12,13-DiHOME

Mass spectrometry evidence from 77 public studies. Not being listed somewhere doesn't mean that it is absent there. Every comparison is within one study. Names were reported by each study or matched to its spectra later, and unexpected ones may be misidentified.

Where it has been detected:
- blood plasma (Homo sapiens) — 22 studies
- feces (Homo sapiens) — 7 studies
- blood plasma (Mus musculus) — 7 studies
- blood serum (Mus musculus) — 7 studies
- blood serum (Homo sapiens) — 6 studies
- cecal contents (Mus musculus) — 4 studies
- feces (microbial community with Homo sapiens) — 3 studies
- liver (Homo sapiens) — 2 studies
- heart (Mus musculus) — 2 studies
- feces (Mus musculus) — 2 studies
- colon contents (Mus musculus) — 2 studies
- colon (Mus musculus) — 2 studies
- blood plasma (Rattus norvegicus) — 2 studies
- corpus luteum (Bos taurus) — 1 study
- skeletal muscle (Bos taurus) — 1 study
- mother bulb (Corydalis yanhusuo) — 1 study
- son bulb (Corydalis yanhusuo) — 1 study
- head (Drosophila melanogaster) — 1 study
- cultured cells (Eggerthella lenta) — 1 study
- fruit (Eriobotrya japonica) — 1 study
- cultured cells (Fusobacterium nucleatum) — 1 study
- edible part (Glycine max) — 1 study
- urine (Homo sapiens) — 1 study
- blood serum (Homo sapiens with Plasmodium falciparum) — 1 study
- jejunum lumen (Homo sapiens) — 1 study
- blood (Homo sapiens) — 1 study
- cerebrospinal fluid (Homo sapiens) — 1 study
- bronchoalveolar lavage fluid (Macaca mulatta) — 1 study
- blood plasma (Macaca mulatta) — 1 study
- left lung (Macaca mulatta) — 1 study
- right lung (Macaca mulatta) — 1 study
- trachea (Macaca mulatta) — 1 study
- adipose tissue (Mus musculus) — 1 study
- cecal contents (Mus musculus with Clostridioides difficile) — 1 study
- lung (Mus musculus) — 1 study
- blood plasma (Mus musculus with Plasmodium chabaudi) — 1 study
- kidney (Mus musculus) — 1 study
- cecum (Mus musculus with Escherichia coli) — 1 study
- cecum (Mus musculus) — 1 study
- Fh1-/- cells (Mus musculus) — 1 study
- liver (Mus musculus) — 1 study
- colon mucosa (Mus musculus) — 1 study
- stomach contents (Mus musculus) — 1 study
- proximal small intestine contents (Mus musculus) — 1 study
- mid small intestine contents (Mus musculus) — 1 study
- distal small intestine contents (Mus musculus) — 1 study
- bone marrow-derived macrophages (Mus musculus) — 1 study
- amygdala (Mus musculus) — 1 study
- gastrocnemius muscle (Mus musculus) — 1 study
- blood plasma (Ovis aries) — 1 study
- adipose tissue (Ovis aries) — 1 study
- fruit (Phoenix dactylifera) — 1 study
- fruit (Prunus armeniaca) — 1 study
- right ventricle (Rattus norvegicus) — 1 study
- colon (Rattus norvegicus) — 1 study
- edible part (Zea mays) — 1 study
- stool culture (microbial community) — 1 study

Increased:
- NAFLD vs healthy control, in blood plasma of adult humans: 1.6x (n=18)
- mdx vs wild type, both after scruff stress, in blood plasma of adult male C57BL/10 wild-type and mdx mice: 2.1x (n=8)
- scruff stress vs no stress in mdx, in blood plasma of adult male C57BL/10 wild-type and mdx mice: 2.8x (n=8)
- 48 h vs 6 h of growth in Mega-R medium, in anaerobic liquid cultures of Eggerthella lenta (cells and medium): 1.9x (n=3)
- 48 h vs 6 h of growth in Mega medium, in anaerobic liquid cultures of Fusobacterium nucleatum (cells and medium): 1.6x (n=3)
- week 4 vs week 1 after diagnosis, in stool of people with primary Clostridioides difficile infection: 1.9x (n=36)
- age 24 months vs birth, in feces of infants and young children: 5.8x (n=40)
- specific-pathogen-free microbiota vs germ-free, in feces of adult C57BL/6 mice: 1.7x (n=6)
- Fh1 knockout vs Fh1fl/fl, both with non-targeting siRNA, in mouse Fh1-/- kidney-derived cell clones CL1 and CL19 vs mouse Fh1fl/fl kidney-derived cells: 17x (n=5)
- maturity period vs expansion period, in mother bulbs of field-grown Corydalis yanhusuo: 4.4x (n=3)
- cirrhosis vs normal liver, in urine of adult patients undergoing surgery: 5.9x (n=20)

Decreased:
- coconut oil high-fat diet vs chow diet, in blood plasma of male C57BL/6N mice fed for 24 weeks: 9x (n=4)
- obesity without neuropathy vs lean controls, in blood plasma of obese adults vs blood plasma of lean adults without neuropathy: 1.6x (n=43)
- obese with neuropathy vs lean controls, in blood plasma of obese adults vs blood plasma of lean adults without neuropathy: 1.8x (n=43)
- low-dose glucagon infusion 4 h vs before infusion, in blood plasma of healthy adults with overweight or obesity: 1.6x (n=11)
- STZ plus high-fat diet (STAM) vs control at 10 weeks of age, in serum of male C57BL/6 STAM-model mice at 10 weeks of age: 2.9x (n=5)
- restraint stress (collected 45 min later) vs naive, in caecal contents of adult male conventional C57BL/6J mice: 1.7x (n=7)
- amoxicillin vs vehicle, in luminal contents of the cecum of C57BL/6 mice: 3.8x (n=6)
- high-fat diet vs low-fat diet, in wild type, in colon of female Pla2g10+/+ mice: 3x (n=8)
- amoxicillin vs vehicle, in luminal contents of the colon of C57BL/6 mice: 2.7x (n=5)
- amoxicillin vs vehicle, in luminal contents of the distal small intestine of C57BL/6 mice: 4x (n=6)
- colorectal adenoma vs healthy controls, in human feces: 3.9x (n=30)
- colorectal cancer vs healthy controls, in human feces: 4x (n=30)
- amoxicillin vs vehicle, in luminal contents of the mid small intestine of C57BL/6 mice: 5x (n=6)

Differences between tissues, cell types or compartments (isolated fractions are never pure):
- son bulb vs mother bulb, expansion period, in Corydalis yanhusuo: 4.3x higher (n=3)